**Proteins co-immunoprecipitated with Bruchpilot from adult Drosophila melanogaster head synaptosomes [1-415 of 831]**

Bruchpilot (BRP) is the ELKS-family scaffold protein that builds the electron-dense T-bar at presynaptic active zones in Drosophila, where it organizes calcium channels and vesicle release sites. Synaptosomes were purified from pooled adult fly heads, with several thousand heads per replicate. The solubilized membranes were then pulled down with a guinea pig antibody against the C-terminal region of BRP or with non-specific guinea pig IgG as a control, and the bound proteins were identified by label-free mass spectrometry.

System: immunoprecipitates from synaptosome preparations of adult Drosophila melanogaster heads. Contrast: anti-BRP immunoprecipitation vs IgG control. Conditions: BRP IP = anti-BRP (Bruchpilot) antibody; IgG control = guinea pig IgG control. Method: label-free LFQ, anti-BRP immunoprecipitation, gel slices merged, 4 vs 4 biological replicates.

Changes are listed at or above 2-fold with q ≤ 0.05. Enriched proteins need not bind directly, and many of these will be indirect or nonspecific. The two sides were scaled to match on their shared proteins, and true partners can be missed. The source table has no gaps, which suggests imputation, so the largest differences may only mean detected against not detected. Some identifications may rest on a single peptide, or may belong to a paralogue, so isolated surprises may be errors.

Of 3165 proteins tested, 831 were enriched.

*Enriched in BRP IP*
symbol	name	factor
blobby	TBC1 domain family member 30	3600-fold
Mtap	S-methyl-5-thioadenosine phosphorylase	1400-fold
GluClalpha	Glutamate-gated chloride channel subunit alpha, isoform K	520-fold
stj	Straightjacket, isoform C	320-fold
spg	Sponge, isoform D	270-fold
CG3791	Uncharacterized protein, isoform I	260-fold
Adgf-D	Adenosine deaminase	260-fold
Dmel\CG1909	GH22690p	260-fold
Motor	Protein tweety homolog	230-fold
Dmel\CG15772	GH18971p	230-fold
Sdb	SAXO downstream of blistered	190-fold
brp	Bruchpilot, isoform M	180-fold
mmd	Mind-meld, isoform F	180-fold
CG9600	FI20154p1	160-fold
Drep2	DNAation factor-related protein 2, isoform B	160-fold
CG13256	GH12701p	140-fold
Cdep	Moesin/ezrin/radixin homolog 1	120-fold
Myo95E	Myosin 95E, isoform B	120-fold
CG13498	Uncharacterized protein, isoform G	110-fold
RhoGAP100F	Rho GTPase activating protein at 100F, isoform I	110-fold
slo	BK channel	110-fold
Trabd	RE12073p	89-fold
aPKC	Protein kinase C	73-fold
Nmdar2	NMDA receptor 2, isoform F	72-fold
CG10020	Uncharacterized protein, isoform E	71-fold
brp		69-fold
CASK	Peripheral plasma membrane protein CASK	67-fold
Ca-beta	Ca2+-channel-protein-beta-subunit, isoform L	64-fold
nAChRalpha1	Nicotinic acetylcholine receptor alpha1, isoform C	62-fold
Dmel\CG13293	Uncharacterized protein, isoform D	62-fold
Lon	Lon protease homolog, mitochondrial	61-fold
sif	Still life, isoform J	60-fold
RhoGEF3	Rho guanine nucleotide exchange factor 3, isoform M	57-fold
Nrx-1	Neurexin 1	54-fold
Iqsec	FI21420p1	54-fold
lva	Lava lamp, isoform D	51-fold
dysc	Dyschronic, isoform E	49-fold
Prosap	Prosap, isoform C	46-fold
nAcRbeta-64B-RA	RE35042p	46-fold
Ced-12	Ced-12	46-fold
rept	RuvB-like helicase	46-fold
hig-RC	RT02802p	42-fold
alpha-Catr	Alpha-catenin related, isoform A	41-fold
Rim	Rab3 interacting molecule, isoform P	39-fold
Fife	Fife, isoform D	38-fold
nAChRalpha4	Nicotinic acetylcholine receptor alpha4, isoform C	37-fold
CG15207	Uncharacterized protein, isoform C	37-fold
Liprin-alpha	LD33094p	36-fold
CG31149	Uncharacterized protein, isoform H	35-fold
Cirl	Latrophilin Cirl	35-fold
Dmel\CG15894	Uncharacterized protein, isoform D	33-fold
Spn	Neurabin-1	33-fold
Act88F-RA	RH70883p	32-fold
nAChRalpha5	Nicotinic acetylcholine receptor Dalpha5 subunit	31-fold
CG7198	Dipeptidase	30-fold
Gel	Gelsolin, isoform J	30-fold
Aats-val-RA	Valine--tRNA ligase	30-fold
tutl	Turtle, isoform H	30-fold
nAChRalpha7	Nicotinic acetylcholine receptor subunit Dalpha7	30-fold
Ptp4E	Protein-tyrosine-phosphatase	29-fold
p120ctn	P120 catenin	28-fold
Nepl5	GH14621p	28-fold
veli	Protein lin-7 homolog	27-fold
nolo	No long nerve cord, isoform G	27-fold
Ten-m	Tenascin-like protein	26-fold
CT34848	Uncharacterized protein, isoform A	26-fold
CG9545	LP11564p	26-fold
Sra-1-RA	FI23909p1	26-fold
homer	Homer, isoform E	26-fold
Crk	Crk oncogene, isoform E	26-fold
Traf6	TNF-receptor-associated factor 2	25-fold
SCAR	Wiskott-Aldrich syndrome protein family member	25-fold
TM4SF	Tetraspanin	25-fold
tamo	Tamo, isoform B	24-fold
Ppat-Dpck	Bifunctional coenzyme A synthase	24-fold
CG10011	SD01389p	24-fold
Sod3	Superoxide dismutase	23-fold
Sec23	Protein transport protein SEC23	23-fold
REG	LD45860p	23-fold
unc-13	Unc-13, isoform A	22-fold
Agbe	1,4-alpha-glucan branching enzyme	22-fold
CYLD	ubiquitinyl hydrolase 1	22-fold
kmr	Kramer, isoform B	22-fold
Dmel\CG9577	Delta(3,5)-Delta(2,4)-dienoyl-CoA isomerase, mitochondrial	21-fold
Pp1alpha-96A	Serine/threonine-protein phosphatase	21-fold
ens	Ensconsin, isoform F	21-fold
kug	Kugelei, isoform E	21-fold
Abi	Abelson interacting protein, isoform C	21-fold
HtrA2	Serine protease HTRA2, mitochondrial	21-fold
GABA-B-R2	Gamma-aminobutyric acid type B receptor subunit 2	20-fold
Hml	Hemolectin, isoform B	20-fold
sdt	Protein PALS1	20-fold
RhoGAPp190-RB	FI22442p1	20-fold
RhoGAP93B	Rho GTPase-activating protein 39	20-fold
Epac	Exchange protein directly activated by cAMP, isoform E	19-fold
Atg18a	Autophagy-related 18a, isoform D	19-fold
Dmel\CG7332	Ubiquitin carboxyl-terminal hydrolase MINDY	19-fold
Dmel\CG2258	LD35927p	18-fold
Ipp	Inositol polyphosphate 1-phosphatase	18-fold
cPges	Cytosolic Prostaglandin E synthase	18-fold
didum	Myosin V	18-fold
Dmel\CG10098	LD30995p	18-fold
RpL15	Ribosomal protein L15	17-fold
Cep164	Centrosomal protein 164, isoform A	17-fold
CG3960	Uncharacterized protein, isoform R	17-fold
rin	AT27578p	17-fold
Sf3b1	Splicing factor 3B subunit 1	17-fold
raptor	Raptor, isoform B	16-fold
Dyb	Dystrobrevin	16-fold
Patj	Patj, isoform B	16-fold
CG31119	Histone deacetylase 11	16-fold
sxc	UDP-N-acetylglucosamine--peptide N-acetylglucosaminyltransferase 110 kDa subunit	16-fold
nkt	GEO08318p1	16-fold
ome	Venom dipeptidyl peptidase 4	16-fold
Nrd1	FI23714p1	16-fold
Mhcl	GH15471p	15-fold
gprs	Gprs, isoform B	15-fold
bchs	Blue cheese	15-fold
mEFTu2	Elongation factor Tu, mitochondrial	15-fold
cact	Cactus, isoform E	15-fold
cac	Voltage-dependent L-type calcium channel subunit alpha	14-fold
RUFY1	Uncharacterized protein, isoform E	14-fold
nAChRalpha6	Nicotinic acetylcholine receptor Dalpha6 subunit variant type II	14-fold
bma	Black match, isoform D	14-fold
cindr	CIN85 and CD2AP related, isoform J	14-fold
Stacl	Stac-like, isoform I	14-fold
CkIIbeta	Casein kinase II subunit beta	14-fold
unc79	Uncoordinated 79, isoform E	14-fold
g	AP-3 complex subunit delta	14-fold
CadN	Cadherin-N, isoform L	14-fold
CG10977	RE40017p	14-fold
Dmel\CG7300	Uncharacterized protein, isoform B	14-fold
DmRH5	RNA helicase	14-fold
EndoGI	Endonuclease G inhibitor, isoform A	14-fold
AnnX-RA	Annexin	14-fold
alpha-Cat-RA	LP08869p1	14-fold
bsk	Mitogen-activated protein kinase	13-fold
Dab	Disabled, isoform D	13-fold
nicra3	Nicotinic acetylcholine receptor	13-fold
Mppa	Mitochondrial-processing peptidase subunit alpha	13-fold
Prosalpha6	Proteasome subunit alpha type	13-fold
Tat	Tyrosine aminotransferase	13-fold
Shaw	RE54962p	13-fold
Patr-1	BcDNA.LD27979	13-fold
Dmel\CG43795	G-protein coupled receptors family 3 profile domain-containing protein	13-fold
Dph6	Diphthine--ammonia ligase	12-fold
RpL7	Large ribosomal subunit protein uL30	12-fold
CG13908-RA	MIP04492p	12-fold
AGO1	Protein argonaute	12-fold
dl	Dorsal, isoform F	12-fold
GAPcenA	GTPase activating protein and centrosome-associated, isoform B	12-fold
bel		12-fold
rump	FI21236p1	12-fold
Oga	protein O-GlcNAcase	12-fold
GstE1	GH14654p	12-fold
Grp170	Hypoxia up-regulated protein 1	12-fold
Gp210	Nuclear pore membrane glycoprotein 210	12-fold
Fum1	fumarate hydratase	12-fold
Mlf	Myelodysplasia/myeloid leukemia factor, isoform E	11-fold
E2QD61	Diacylglycerol kinase	11-fold
CG17093	GH11711p	11-fold
CG16758-RF	Purine nucleoside phosphorylase	11-fold
Cont-RA	RT02589p	11-fold
SLO2	Slowpoke 2, isoform L	11-fold
X2JCU8	Dipeptidase	11-fold
Sms	RE15265p	11-fold
Fbp1	Fat body protein 1, isoform D	11-fold
Sec24AB	Secretory 24AB, isoform C	11-fold
CG6448	Uncharacterized protein, isoform K	11-fold
Srpk79D	non-specific serine/threonine protein kinase	11-fold
Tdc2	MIP05841p	11-fold
CG10727	Uncharacterized protein, isoform A	11-fold
Pef	GH27120p	11-fold
RpL7A	60S ribosomal protein L7a	11-fold
Agxt	Alanine--glyoxylate aminotransferase	10-fold
Dmel\CG1486	Pyridoxal-dependent decarboxylase domain-containing protein 1	10-fold
Dmel\CG14982	Uncharacterized protein, isoform B	10-fold
Golgin245	Golgin-245	10-fold
Snx1	FI18122p1	10-fold
Cbp53E	Calbindin 53E, isoform B	10-fold
Drat	CG1600-PA	10-fold
Adcy1	adenylate cyclase	10-fold
Dmel\CG8475	Phosphorylase b kinase regulatory subunit	10-fold
Grx3	LD40224p	10-fold
ringer	Tubulin polymerization-promoting protein homolog	9.9-fold
mahe	RNA helicase	9.9-fold
FASN2	Fatty acid synthase	9.8-fold
Pgd	6-phosphogluconate dehydrogenase, decarboxylating	9.7-fold
CalpB	Calpain-B, isoform B	9.5-fold
CG14318	Uncharacterized protein, isoform D	9.5-fold
Ald-RH	Fructose-bisphosphate aldolase	9.5-fold
CkIIalpha	Casein kinase II subunit alpha	9.4-fold
Cngl	Cyclic nucleotide-gated ion channel-like, isoform I	9.4-fold
Uba2	SUMO-activating enzyme subunit	9.3-fold
Arpc2	Arp2/3 complex 34 kDa subunit	9.3-fold
DmRH27	ATP-dependent RNA helicase DDX42	9.2-fold
Nt5b	5' nucleotidase B, isoform B	9.1-fold
sec8-RA	Exocyst complex component Sec8	9.1-fold
Ubr1	E3 ubiquitin-protein ligase	9-fold
CG6934	Uncharacterized protein, isoform C	8.9-fold
Dmel\CG18528	RE57978p	8.9-fold
Lpin	phosphatidate phosphatase	8.9-fold
Sbf	SET domain binding factor, isoform B	8.8-fold
DnaJ-1	DNAJ-1	8.7-fold
Dmel\CG1537	GH02938p	8.7-fold
Acp36DE	Accessory gland protein 36DE, isoform B	8.6-fold
sick		8.6-fold
plx	IP14819p	8.6-fold
BcDNA:GH04922	Uncharacterized protein, isoform B	8.6-fold
CG1354-RA	Obg-like ATPase 1	8.6-fold
syd	JNK-interacting protein 3	8.5-fold
gro	Groucho, isoform I	8.5-fold
cpb	F-actin-capping protein subunit beta	8.4-fold
HDAC6	HDAC6	8.3-fold
Vha36-3	Vacuolar H[+] ATPase 36kD subunit 3, isoform C	8.2-fold
flw	Serine/threonine-protein phosphatase	8.2-fold
Pacs	AT03104p	8.2-fold
tsu-RA	RNA-binding protein 8A	8.2-fold
A5HBQ4	Neurexin	8.2-fold
Dcr-2	Endoribonuclease Dcr-2	8.2-fold
Hex-A	Hexokinase	8.1-fold
Stat92E	Signal transducer and activator of transcription	8.1-fold
Dmel\CG7322	RH57257p	8.1-fold
sds22	GH07711p	8.1-fold
Tep4	TEP1-F	8-fold
CG30122-RB	GM15464p	8-fold
wake	Wide awake	8-fold
Dscam4	Down syndrome cell adhesion molecule 4, isoform I	8-fold
unc-13-4A	Unc-13-4A, isoform B	8-fold
rsh	Radish, isoform L	8-fold
Pkn	protein kinase C	8-fold
Snap29	Synaptosomal-associated protein	7.9-fold
CG1846	phosphatidylinositol-3,4-bisphosphate 4-phosphatase	7.9-fold
CG42236-RD	RH09117p	7.8-fold
Dmel\CG6454	Uncharacterized protein, isoform C	7.8-fold
pins	LD33695p	7.8-fold
HUWE1	HECT-type E3 ubiquitin transferase	7.7-fold
CG17014	LD01461p	7.6-fold
sm	Smooth, isoform L	7.6-fold
nec	GH10112p	7.6-fold
sol	FI20257p1	7.6-fold
Gclm	GCS light chain	7.6-fold
Miox	Inositol oxygenase	7.5-fold
Sara	Zinc finger FYVE domain-containing protein	7.5-fold
dor-RA	Vacuolar protein sorting-associated protein 18 homolog	7.4-fold
Asator	Asator, isoform H	7.4-fold
nudC	Nuclear migration protein nudC	7.4-fold
Cul2	Cullin-2	7.4-fold
Reps	RALBP1 associated Eps domain containing, isoform B	7.4-fold
Dhx15	ATP-dependent RNA helicase DHX15 homolog	7.4-fold
Not1	Not1, isoform E	7.3-fold
svr	Carboxypeptidase D	7.3-fold
epsilonCOP	Coatomer subunit epsilon	7.2-fold
LManII	Alpha-mannosidase	7.1-fold
Spar	RE25571p	7.1-fold
MoxGM95	Prophenoloxidase	7.1-fold
MLE	RNA helicase	7.1-fold
SpdS	Spermidine synthase, isoform A	7.1-fold
A0A023T5E7	GEO01108p1	7-fold
unc-45	FI21225p1	7-fold
Spn42Da	IP16419p	7-fold
RpLP2-RB	Large ribosomal subunit protein P2	7-fold
CHIP		7-fold
yata	N-terminal kinase-like protein	7-fold
Sh	Shaker, isoform T	7-fold
Hasp	Hig-anchoring scaffold protein, isoform A	7-fold
Shawl	Shaw-like, isoform D	6.9-fold
mts	Serine/threonine-protein phosphatase	6.9-fold
Irp-1B	Aconitate hydratase	6.9-fold
Usp5	Ubiquitin carboxyl-terminal hydrolase	6.9-fold
Dmel\CG8187	LD35843p	6.9-fold
Cka	Connector of kinase to AP-1, isoform G	6.9-fold
AGO2	Argonaute 2, isoform E	6.9-fold
GNAQ/11/14	Guanine nucleotide-binding protein subunit alpha	6.8-fold
Dmel\CG3107	Presequence protease, mitochondrial	6.8-fold
Ar3	BcDNA.GH10614	6.8-fold
chic	Profilin	6.8-fold
Rpt6R	26S proteasome regulatory subunit 8	6.8-fold
CG32355	Uncharacterized protein, isoform J	6.8-fold
AOX3	Aldehyde oxidase 3, isoform A	6.8-fold
metro	GH12103p	6.8-fold
GstE12	Glutathione S transferase E12, isoform A	6.7-fold
Nat1		6.7-fold
RpL32	60S ribosomal protein L32	6.7-fold
Arlr	Endoribonuclease Arlr	6.7-fold
CLIP-190	Cytoplasmic linker protein 190, isoform M	6.7-fold
unc-104	Kinesin-like protein	6.7-fold
RpII140	DNA-directed RNA polymerase	6.7-fold
AP-2sigma	AP complex subunit sigma	6.7-fold
cmb	Combover, isoform A	6.6-fold
Nf1	Neurofibromin 1, isoform D	6.6-fold
Rme-8	Receptor mediated endocytosis 8, isoform B	6.6-fold
Fkbp59	peptidylprolyl isomerase	6.6-fold
Dmel\CG2004	LD10016p	6.5-fold
Dek	DEK protein	6.5-fold
obe	Obelus	6.4-fold
RanGAP	Ran GTPase activating protein, isoform B	6.4-fold
pkm	Pinkman	6.4-fold
CG1552-RB	FI17384p1	6.3-fold
Dmel\CG2519	Uncharacterized protein, isoform B	6.3-fold
hrp48	Heterogeneous nuclear ribonucleoprotein	6.3-fold
for	cGMP-dependent protein kinase	6.3-fold
Rpi	ribose-5-phosphate isomerase	6.3-fold
vib	SD01527p	6.3-fold
cv-d	Crossveinless d	6.3-fold
Dmel\CG5447	Ras modification protein ERF4	6.2-fold
mlt	GH13040p	6.2-fold
Rnp4F	RNA-binding protein 4F, isoform D	6.2-fold
COX6B	Cytochrome c oxidase subunit	6.2-fold
kuk	Kugelkern, isoform A	6.2-fold
PPO3-RA	tyrosinase	6.2-fold
Zn72D	Zinc-finger protein at 72D, isoform B	6.1-fold
RpL34b	Large ribosomal subunit protein eL34	6.1-fold
Dmel\CG9132	Uncharacterized protein, isoform C	6.1-fold
cg1316	RE70333p	6.1-fold
btsz	Bitesize, isoform I	6.1-fold
eIF4E1	eIF-4F 25 kDa subunit	6.1-fold
Dmel\CG9646	Uncharacterized protein, isoform B	6-fold
SRPK	non-specific serine/threonine protein kinase	6-fold
RyR	Ryanodine receptor, isoform E	6-fold
Dmel\CG12065	GH15213p	6-fold
Dmel\CG32017	FI18814p1	6-fold
La-RB	FI21003p1	6-fold
eEF1beta	Eukaryotic translation elongation factor 1 beta, isoform C	6-fold
Dmel\CG9391	Inositol-1-monophosphatase	6-fold
numb	Numb, isoform D	6-fold
iPLA2-VIA	phospholipase A2	5.9-fold
Ogdh1	2-oxoglutarate dehydrogenase, mitochondrial	5.9-fold
Dmel\CG4842	Fat body protein 2	5.9-fold
Hsp110	Hsc70Cb, isoform A	5.9-fold
Atx2	Ataxin-2, isoform D	5.8-fold
Rack1	Small ribosomal subunit protein RACK1	5.8-fold
fray	non-specific serine/threonine protein kinase	5.8-fold
Dif	Dorsal-related immunity factor, isoform C	5.8-fold
Hrb87F	Heterogeneous nuclear ribonucleoprotein at 87F, isoform C	5.8-fold
Eb1	Eb1, isoform A	5.8-fold
PIP5K59B	Phosphatidylinositol 4-phosphate 5-kinase 59B, isoform E	5.8-fold
GABA-B-R1	IP03705p	5.7-fold
x16	Serine/arginine-rich splicing factor x16	5.7-fold
PP2Cg	protein-serine/threonine phosphatase	5.7-fold
wrd	Serine/threonine protein phosphatase 2A regulatory subunit	5.6-fold
Ald-RC	Fructose-bisphosphate aldolase	5.6-fold
Dmel\CG13917	GH15728p	5.6-fold
Vha13	V-type proton ATPase subunit G	5.6-fold
loqs	Protein Loquacious	5.5-fold
Mi-2	Mi-2, isoform D	5.5-fold
Gldc	Glycine cleavage system P protein	5.5-fold
Nak	non-specific serine/threonine protein kinase	5.5-fold
BicD	Bicaudal D, isoform B	5.5-fold
sw	SD15168p	5.5-fold
Hrb98DE	Heterogeneous nuclear ribonucleoprotein at 98DE, isoform F	5.5-fold
Strip	AT20596p	5.4-fold
Hdc	Histidine decarboxylase	5.4-fold
Rbp2		5.4-fold
Tsf1	Transferrin	5.4-fold
CG12926	RE39480p	5.4-fold
hlk	L(2)01289 long form	5.4-fold
Hel89B	Helicase 89B, isoform B	5.4-fold
qkr58E-2	Quaking related 58E-2, isoform A	5.3-fold
Srlp	LP03547p	5.3-fold
Septin4	Septin	5.3-fold
l(2)gl	Lethal(2) giant larvae protein	5.3-fold
Q9VJ39	Leukotriene A(4) hydrolase	5.3-fold
tmod	FI20012p1	5.3-fold
PsGEF	Protostome-specific GEF, isoform F	5.3-fold
fmt	Fiery mountain, isoform A	5.3-fold
vap	GH13542p	5.2-fold
rictor	FI03615p	5.2-fold
BEST:GH11240	Bifunctional purine biosynthesis protein ATIC	5.2-fold
CG3267-RA	Probable methylcrotonoyl-CoA carboxylase beta chain, mitochondrial	5.2-fold
PIP82	Protein PIP82	5.2-fold
Nagk	N-acetyl-D-glucosamine kinase	5.2-fold
wap	DDB1- and CUL4-associated factor 7	5.2-fold
Dmel\CG5355	Prolyl endopeptidase	5.2-fold
Acn	Acinus, isoform A	5.1-fold
Mlc-c	Myosin light chain cytoplasmic, isoform B	5.1-fold
Hykk	Hydroxylysine kinase	5.1-fold
Dmel\CG11550	CRAL-TRIO domain-containing protein	5-fold
Nlg4	GH07829p	5-fold
capu	AT04667p	5-fold
Ar1	Aldo-keto reductase 1B	5-fold
Septin2	Septin	5-fold
Usp14	Ubiquitin carboxyl-terminal hydrolase	5-fold
RpL5	Large ribosomal subunit protein uL18	5-fold
Fnta	Protein farnesyltransferase/geranylgeranyltransferase type-1 subunit alpha	5-fold
gry	Trafficking protein particle complex subunit 11	5-fold
Iml1	GATOR complex protein Iml1	5-fold
Qtzl	GEO02460p1	4.9-fold
Moe	Moesin/ezrin/radixin homolog 1	4.9-fold
Gprk1	G protein-coupled receptor kinase	4.9-fold
A4UZI0	Kinesin-like protein	4.9-fold
jeb	GH16255p	4.9-fold
Nadsyn	Glutamine-dependent NAD(+) synthetase	4.9-fold
Liprin-gamma	Liprin-gamma, isoform E	4.9-fold
RpL17	Large ribosomal subunit protein uL22	4.9-fold
dths	Uncharacterized protein, isoform B	4.9-fold
RhoGEF2	Rho guanine nucleotide exchange factor 2, isoform H	4.9-fold
Asap	ArfGAP with SH3 domain, ankyrin repeat and PH domain, isoform D	4.8-fold
orb2	Orb2, isoform B	4.8-fold
CG9156	Serine/threonine-protein phosphatase	4.8-fold
su(r)	Dihydropyrimidine dehydrogenase [NADP(+)]	4.8-fold
Ipo9	Importin-9	4.8-fold
CG32689	Uncharacterized protein, isoform H	4.8-fold
CG8177	Anion exchange protein	4.8-fold
RhoGAP19D	Rho GTPase activating protein at 19D, isoform C	4.8-fold
Cg25C-RC	RE33133p	4.8-fold
Upf1	DNA helicase	4.8-fold
CG8665-RA	10-formyltetrahydrofolate dehydrogenase	4.8-fold
Dmel\CG10527	Farnesoic acid O-methyl transferase domain-containing protein	4.7-fold
Efa6	PH and SEC7 domain-containing protein	4.7-fold
CT23219	Ig-like domain-containing protein	4.7-fold
CSN4	COP9 signalosome complex subunit 4	4.7-fold
CaMKII	calcium/calmodulin-dependent protein kinase	4.7-fold
DNaseII	Deoxyribonuclease II	4.7-fold
Q9VPF3	4-hydroxyphenylpyruvate dioxygenase	4.7-fold

The most enriched protein is Blobby (CG42795), a large TBC-domain protein related to human TBC1D30, and BRP itself is strongly enriched as the bait. Other synaptic proteins are also enriched, including Drep2, CASK, the BK channel Slowpoke and the NMDA receptor subunit Nmdar2. Many proteins were not detected in the IgG control, so their very large enrichments reflect presence against near-absence rather than precise ratios. Co-precipitated proteins may also bind indirectly through larger complexes.